Cell-surface proteome of human monocyte-derived macrophages polarised with interferon gamma versus M-CSF-only macrophages

CD14+ monocytes from healthy blood donors were cultured for seven days with M-CSF to become macrophages. Some cultures also received interferon gamma throughout to drive the classically activated, proinflammatory M1 state, while controls received M-CSF alone. Proteins exposed on the cell surface were tagged with biotin on intact cells, captured on streptavidin beads and compared between the two conditions by isobaric-tag mass spectrometry.

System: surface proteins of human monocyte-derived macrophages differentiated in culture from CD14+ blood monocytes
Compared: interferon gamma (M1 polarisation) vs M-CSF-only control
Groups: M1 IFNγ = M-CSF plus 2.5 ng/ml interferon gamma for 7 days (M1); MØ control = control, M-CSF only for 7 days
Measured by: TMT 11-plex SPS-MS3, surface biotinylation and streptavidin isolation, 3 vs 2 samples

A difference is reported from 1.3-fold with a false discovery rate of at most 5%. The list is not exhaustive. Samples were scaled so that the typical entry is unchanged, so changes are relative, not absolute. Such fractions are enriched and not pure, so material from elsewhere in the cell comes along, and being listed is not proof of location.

Of 1429 proteins tested, 148 were higher and 191 lower in “M1 IFNγ” than in “MØ control”.

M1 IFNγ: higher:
CALHM6 [Q5R3K3] — 190×
IDO1 [P14902] — 74×
GBP5 [Q96PP8] — 20×
Q5D1D5 Guanylate binding protein 1 — 18×
LGALS3BP [Q08380] — 17×
APOBEC3A [P31941] — 16×
A0A1V0E3W5 Antigen peptide transporter 1 — 13×
WARS [A0A024R6K8] — 12×
STAT1 [P42224] — 11×
APOL2 [J3KQL8] — 9.9×
B2R880 cDNA, FLJ93778, highly similar to Homo sapiens CD38 antigen (p45) (CD38), mRNA — 7.4×
LAP3 [P28838] — 7.2×
LYZ [P61626] — 6.8×
TAPBP [A0A0A0MSV9] — 5.8×
MX1 [P20591] — 5×
PSME2 [A0A087X1Z3] — 4.6×
ACOT2 [P49753] — 4.1×
B2R9T9 cDNA, FLJ94551 — 4×
NDUFAF1 [Q9Y375] — 3.9×
CD274 [Q9NZQ7] — 3.9×
AIFM2 [Q9BRQ8] — 3.6×
PSMB10 [P40306] — 3.5×
B2R995 Malic enzyme — 3.2×
HEL-S-129m [A0A0K0K1L8] — 3.2×
MAN2A1 [Q16706] — 3×
FCGR1A [P12314] — 2.9×
B4DLV7 Rab GDP dissociation inhibitor — 2.9×
GIMAP1-GIMAP5 [A0A087WTJ2] — 2.9×
MIA2 [Q96PC5] — 2.8×
ELAVL1 [Q15717] — 2.8×
YME1L1 [Q96TA2] — 2.8×
PSTPIP2 [Q9H939] — 2.7×
hCG_1995540 [A0A024R0J7] — 2.7×
STXBP2 [Q15833] — 2.7×
ANXA5 [P08758] — 2.6×
B4E0X1 Beta-2-microglobulin — 2.6×
OAS2 [A0A087X0V5] — 2.5×
HEL-S-269 [V9HVY3] — 2.5×
CD74-ROS1_C6 [M1VPF6] — 2.5×
RALB [A0A024RAG3] — 2.4×
CD63 [P08962] — 2.4×
ANXA11 [P50995] — 2.4×
HLA-DQB1 [P01920] — 2.4×
HNRNPUL2 [Q1KMD3] — 2.4×
HEL-S-99n [V9HW88] — 2.4×
HEL-S-68p [V9HWF4] — 2.4×
TOR1A [B4DGM9] — 2.4×
hCG_2001986 [A0A024R5X2] — 2.3×
FAM82C [A0A024R9P6] — 2.3×
NCF1B [A6NI72] — 2.3×
DECR1 [Q16698] — 2.3×
ACOT9 [Q9Y305] — 2.3×
ATP6V0D1 [F5GYQ1] — 2.3×
Q53HW7 Sulfide dehydrogenase like — 2.3×
HEL-9 [V9HVX6] — 2.2×
SDCBP [G5EA09] — 2.2×
CNDP2 [Q96KP4] — 2.1×
PGD [P52209] — 2.1×
HLA-DMB [P28068] — 2.1×
A0A384MEE7 Epididymis secretory sperm binding protein — 2.1×
MYOF [Q9NZM1] — 2.1×
CD40 [A0A0S2Z3C7] — 2.1×
ENO1 [P06733] — 2.1×
CLIC1 [O00299] — 2.1×
HTATIP2 [Q9BUP3] — 2.1×
LMAN2 [A0A384NPY7] — 2.1×
VAMP8 [Q9BV40] — 2.1×
A8K7Y3 cDNA FLJ76923, highly similar to Homo sapiens SLAM family member 7 (SLAMF7), mRNA — 2×
PLSCR1 [O15162] — 2×
B2R4F3 cDNA, FLJ92068, highly similar to Homo sapiens Rho GDP dissociation inhibitor (GDI) beta (ARHGDIB),mRNA — 2×
IGF2R [P11717] — 2×
UBA6 [A0AVT1] — 2×
ANXA7 [P20073] — 2×
ASAH1 [D3DSQ1] — 2×
HARS1 [P12081] — 2×
TRABD [J3KPT4] — 2×
FECH [P22830] — 2×
ANXA4 [P09525] — 2×
ANXA6 [A0A0S2Z2Z6] — 1.9×
TMSB10 [D6W5K2] — 1.9×
WDFY1 [A0A024R488] — 1.9×
A0A384MTY2 Epididymis secretory sperm binding protein — 1.9×
COX5A [H3BNX8] — 1.9×
PFN1 [P07737] — 1.9×
ATP6V0A1 [Q93050] — 1.9×
MRPL58 [Q14197] — 1.9×
PFKP [Q01813] — 1.8×
MYDGF [Q969H8] — 1.8×
COX4I1 [P13073] — 1.8×
SCARB2 [A0A1W2PRS1] — 1.8×
CPVL [Q9H3G5] — 1.8×
CHCHD4 [A0A024R2F8] — 1.8×
B2R5M8 Isocitrate dehydrogenase — 1.8×
CTSC [P53634] — 1.8×
A8K690 cDNA FLJ76863, highly similar to Homo sapiens stress-induced-phosphoprotein 1 (Hsp70/Hsp90-organizing protein) (STIP1), mRNA — 1.8×
GSTK1 [Q9Y2Q3] — 1.8×
MRPL21 [Q7Z2W9] — 1.8×
P4HB [A0A024R8S5] — 1.8×
A0A384NL93 Epididymis secretory sperm binding protein — 1.8×
TXNDC12 [O95881] — 1.8×
LDHB [A0A5F9ZHM4] — 1.8×
SOD2 [P04179] — 1.7×
PPIF [P30405] — 1.7×
PITPNB [A0A0A0MSW4] — 1.7×
A0A140VK27 Leukotriene A(4) hydrolase — 1.7×
PDS5B [Q9NTI5] — 1.7×
IDH3A [P50213] — 1.7×
hCG_1984214 [I3L0E3] — 1.7×
HLA-C [P10321] — 1.7×
A8K7Q1 cDNA FLJ77770, highly similar to Homo sapiens nucleobindin 1 (NUCB1), mRNA — 1.7×
DGAT1 [O75907] — 1.6×
SERPINH1 [P50454] — 1.6×
OSTM1 [Q86WC4] — 1.6×
A8K651 cDNA FLJ75700, highly similar to Homo sapiens complement component 1, q subcomponent binding protein (C1QBP), nuclear gene encoding mitochondrial protein, mRNA — 1.6×
FAM162A [Q96A26] — 1.6×
VATD [Q9H3H0] — 1.6×
CPT1A [P50416] — 1.6×
TLR8 [Q9NR97] — 1.6×
EIF3CL [B5ME19] — 1.6×
A8K132 cDNA FLJ75476, highly similar to Homo sapiens glutaminase (GLS), mRNA — 1.6×
IDH3B [A0A087WZN1] — 1.6×
ERP29 [P30040] — 1.6×
A8K4Z4 60S acidic ribosomal protein P0 — 1.6×
A0A384MTZ1 Cytochrome b-c1 complex subunit Rieske, mitochondrial — 1.6×
SCAMP3 [O14828] — 1.6×
FCER1G [P30273] — 1.6×
ACAT1 [A0A5F9ZHL1] — 1.6×
HSD17B10 [A0A0S2Z410] — 1.6×
ACO2 [A2A274] — 1.6×
A0A140VJK2 Glycerol-3-phosphate dehydrogenase — 1.6×
ITGAL [P20701] — 1.5×
PRKCD [Q05655] — 1.5×
LAPTM5 [Q13571] — 1.5×
B3KM95 Phosphatidate cytidylyltransferase — 1.5×
A0A384N6A4 Epididymis secretory sperm binding protein — 1.5×
PRKCB [P05771] — 1.5×
B7Z6S9 Glucosylceramidase — 1.5×
NAPA [P54920] — 1.5×
PRDX5 [P30044] — 1.5×
ATP6V1E1 [Q53Y06] — 1.5×
RAB1A [Q5U0I6] — 1.5×
RAB8A [P61006] — 1.5×
MDH1 [P40925] — 1.5×
PRDM1 [A0A3B3IU23] — 1.5×
RAB18 [Q9NP72] — 1.5×
MDH2 [A0A024R4K3] — 1.4×
SUCLG2 [Q96I99] — 1.4×

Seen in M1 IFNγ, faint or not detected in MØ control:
VAMP5 [O95183] — 3/3 replicates

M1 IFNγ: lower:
ACE [P12821] — 57×
MYH9 [A0A024R1N1] — 17×
AQP9 [Q6FGT0] — 16×
MRC1 [P22897] — 12×
MYL12A [J3QRS3] — 11×
ITGB5 [P18084] — 9.7×
MCEMP1 [Q8IX19] — 8.9×
B4E3D4 cDNA FLJ56293, highly similar to Transmembrane glycoprotein NMB — 8.3×
CR1 [P17927] — 8.1×
CD163 [Q86VB7] — 7.8×
CD9 [G8JLH6] — 7.6×
METTL7A [H0YI09] — 6.9×
SLCO2B1 [O94956] — 6.8×
PTGFRN [Q4QQP8] — 5.9×
MYL6 [B7Z6Z4] — 4.9×
A0A384MR27 Galectin — 4.7×
CLEC4A [Q9UMR7] — 4.7×
RELL1 [Q8IUW5] — 4.6×
SLC1A3 [P43003] — 4.6×
AGPAT4 [Q9NRZ5] — 4.4×
DHRS1 [Q96LJ7] — 4.2×
ITGAV [A5YM53] — 4×
ITGAX [H3BN02] — 3.9×
PC [P11498] — 3.7×
CD276 [Q5ZPR3] — 3.7×
SLC16A7 [A0A024RBB2] — 3.5×
B2R888 Monocyte differentiation antigen CD14 — 3.5×
MGLL [A0A0C4DFN3] — 3.4×
PLXND1 [Q9Y4D7] — 3.4×
C5AR1 [P21730] — 3.1×
TLR5 [A0A2R8Y7Z4] — 3.1×
NRP1 [O14786] — 3.1×
Q0PNF2 Stabilin-1 — 3.1×
CD4 [A0A4Y5UGE4] — 3.1×
FCGR2B [P31994] — 3.1×
STEAP3 [Q658P3] — 3×
TUBB [P07437] — 3×
SIGLEC7 [Q9Y286] — 2.9×
RPS11 [P62280] — 2.9×
KMO [A0A024R3S9] — 2.9×
A8K6Q8 cDNA FLJ75881, highly similar to Homo sapiens transferrin receptor (p90, CD71) (TFRC), mRNA — 2.9×
ITGA5 [A0A024RB01] — 2.9×
FCHO2 [Q0JRZ9] — 2.9×
ITGAM [P11215] — 2.9×
CD84 [Q9UIB8] — 2.9×
B3KWR9 Toll-like receptor — 2.9×
LOC392748 [A4D1G5] — 2.9×
ICOSLG [K4DIA0] — 2.8×
PLXNC1 [O60486] — 2.8×
MPZL1 [A8K5D4] — 2.8×
SLC7A5 [Q01650] — 2.8×
PRDX1 [Q06830] — 2.8×
SLC44A1 [Q8WWI5] — 2.7×
B2R932 cDNA, FLJ94187, highly similar to Homo sapiens CD99 antigen (CD99), mRNA — 2.7×
NPTN [Q9Y639] — 2.7×
FCGR2A [P12318] — 2.7×
HNRNPH1 [G8JLB6] — 2.7×
TUBB4B [P68371] — 2.7×
CD37 [P11049] — 2.7×
TUBA4A [P68366] — 2.7×
HMGB1 [A0A024RDR0] — 2.7×
ITGB1 [P05556] — 2.7×
Q59GF1 Anion exchange protein — 2.6×
B7Z5W1 cDNA FLJ54854, highly similar to Junctional adhesion molecule A — 2.6×
TUBA1C [F5H5D3] — 2.6×
LYPLA2 [A0A140VJC9] — 2.6×
B4DKQ5 cDNA FLJ54710, highly similar to Target of Myb protein 1 — 2.5×
CD44 [P16070] — 2.5×
MILR1 [Q7Z6M3] — 2.5×
GOLPH3 [Q9H4A6] — 2.5×
DFNA5 [A0A024RA58] — 2.5×
A8K2H4 Cathepsin B — 2.5×
ATP1B3 [P54709] — 2.5×
VAC14 [Q08AM6] — 2.5×
RPS16 [P62249] — 2.4×
SLC43A2 [Q8N370] — 2.4×
PDLIM5 [A0A024RDE8] — 2.4×
ALCAM [Q13740] — 2.4×
ITGB2 [A0A494C0X7] — 2.4×
CD180 [Q99467] — 2.3×
HMGN1 [P05114] — 2.3×
PCCA [P05165] — 2.3×
B7Z8Y6 cDNA FLJ58394, highly similar to Platelet endothelial cell adhesion molecule — 2.3×
B2RAH2 Sodium/hydrogen exchanger — 2.3×
RPS4Y1 [P22090] — 2.3×
PCCB [E7EX59] — 2.3×
VSIG4 [Q9Y279] — 2.2×
TPD52L2 [A0A087WYR3] — 2.2×
TNS3 [Q68CZ2] — 2.2×
VPS33A [A0A2R8YF87] — 2.2×
ADAM10 [O14672] — 2.2×
PNKD [A0A024R415] — 2.1×
SMS [P52788] — 2.1×
PLXNA1 [Q9UIW2] — 2.1×
XPO1 [O14980] — 2.1×
ATP11A [E9PEJ6] — 2.1×
COMMD5 [Q9GZQ3] — 2.1×
MAP7D1 [Q3KQU3] — 2.1×
RPL34 [P49207] — 2.1×
CPM [P14384] — 2.1×
FUCA1 [P04066] — 2.1×
GRAMD4 [Q6IC98] — 2.1×
A0A384MTQ5 Terpene cyclase/mutase family member — 2.1×
VPS13C [Q709C8] — 2.1×
MYO9B [M0R0P8] — 2.1×
B3KQF5 cDNA FLJ90381 fis, clone NT2RP2005035, highly similar to Calumenin — 2×
DOCK4 [A0A2X0SFR8] — 2×
HMGB2 [P26583] — 2×
RPL10 [P27635] — 2×
B2R6Q9 cDNA, FLJ93067, highly similar to Homo sapiens interferon gamma receptor 1 (IFNGR1), mRNA — 2×
PTPRJ [Q12913] — 2×
DPYSL2 [A0A1C7CYX9] — 2×
LRRC25 [Q8N386] — 2×
RPS3 [P23396] — 2×
FCGR3A [M9MML0] — 2×
AHNAK [Q09666] — 2×
RPS2 [P15880] — 2×
B4DNE1 cDNA FLJ52708, highly similar to Basigin — 2×
VIM [P08670] — 2×
VKORC1 [Q9BQB6] — 1.9×
GPX4 [A0A087WT12] — 1.9×
INSR [P06213] — 1.9×
PRKDC [P78527] — 1.9×
RPL23 [P62829] — 1.9×
CALM2 [E7EMB3] — 1.9×
ADAM17 [P78536] — 1.9×
TRPV2 [Q9Y5S1] — 1.9×
FLII [Q13045] — 1.9×
FTL [A0A384MDR3] — 1.9×
TFRC [P02786] — 1.9×
EMB [Q6PCB8] — 1.9×
HSD17B11 [Q8NBQ5] — 1.9×
PRAM1 [Q96QH2] — 1.9×
LGALS9 [A0A024QZ55] — 1.9×
MGRN1 [K7EPJ5] — 1.9×
B2R6P3 cDNA, FLJ93047, highly similar to Homo sapiens matrix metallopeptidase 14 (membrane-inserted) (MMP14), mRNA — 1.9×
ABR [A0A1C7CYZ0] — 1.9×
SCARB1 [A0A024RBS4] — 1.9×
FLNA [P21333] — 1.8×
SEC63 [A0A0S2Z5M1] — 1.8×
MICAL1 [Q8TDZ2] — 1.8×
IFI30 [A0A024R7N7] — 1.8×
RNH1 [P13489] — 1.8×
SGPL1 [O95470] — 1.8×
CSF2RA [P15509] — 1.8×
S100A6 [P06703] — 1.8×
B4DW52 cDNA FLJ55253, highly similar to Actin, cytoplasmic 1 — 1.8×
LAIR1 [A0A0G2JLV7] — 1.8×
RPS4X [B2R491] — 1.8×
PTPRC [P08575] — 1.8×
SLC16A3 [O15427] — 1.8×
PEPD [A0A494C165] — 1.8×
RPS13 [P62277] — 1.8×
EFHD2 [A0A024QZ77] — 1.8×
LILRB1 [A0A0G2JQ15] — 1.7×
A8K8U1 cDNA FLJ77762, highly similar to Homo sapiens cullin-associated and neddylation-dissociated 1 (CAND1), mRNA — 1.7×
Q9HBB3 60S ribosomal protein L6 — 1.7×
PEX11B [A0A024R4E7] — 1.7×
VPS28 [Q9UK41] — 1.7×
RPS24 [A0A2R8YD14] — 1.7×
PCYOX1 [Q9UHG3] — 1.7×
SLC2A8 [A0A024R871] — 1.7×
PCBP1 [Q15365] — 1.7×
ANO6 [Q4KMQ2] — 1.7×
CLTC [A0A087WVQ6] — 1.7×
CCDC88A [Q3V6T2] — 1.7×
DYNC1H1 [Q14204] — 1.7×
RPS23 [A8K517] — 1.6×
PRDX2 [P32119] — 1.6×
TNPO1 [Q92973] — 1.6×
PRIC295 [E1NZA1] — 1.6×
B4DRL5 cDNA FLJ60834, highly similar to Engulfment and cell motility protein 2 (CED-12 homolog A) — 1.6×
SLC3A2 [P08195] — 1.6×
A8K2X4 cDNA FLJ75401, highly similar to Homo sapiens endoglin (Osler-Rendu-Weber syndrome 1), mRNA — 1.6×
PTPRE [P23469] — 1.6×
PLD1 [Q13393] — 1.6×
ATP2B1 [P20020] — 1.6×
DDX3X [A0A0D9SF53] — 1.6×
SLC29A3 [Q9BZD2] — 1.6×
HNRNPF [P52597] — 1.6×
B4DL07 cDNA FLJ53353, highly similar to ATP-binding cassette sub-family D member 3 — 1.6×
H1-2 [P16403] — 1.5×
DOCK2 [A0A2X0SFD3] — 1.5×
LY75 [O60449] — 1.5×
LRRFIP1 [A0A0F7NGI8] — 1.5×
hCG_1991735 [A0A024RC65] — 1.5×
B7Z3U1 cDNA FLJ53798, highly similar to Long-chain fatty acid transport protein 1 — 1.5×
ACTC1 [P68032] — 1.5×
CSTB [Q76LA1] — 1.5×
PNPLA6 [Q8IY17] — 1.4×
CPPED1 [Q9BRF8] — 1.4×

The rise is dominated by interferon-gamma-inducible genes: IDO1, GBP1 and GBP5, STAT1, the antigen-processing machinery (TAP1, tapasin, PSMB10, PSME2), PD-L1 (CD274) and the high-affinity Fc receptor FCGR1A. Markers of alternative or M-CSF macrophages such as the mannose receptor MRC1 and CD163 fall. Surface capture by biotinylation also carries over many intracellular proteins, so cytosolic entries like STAT1 or IDO1 likely reflect changes in total cellular amount rather than surface display.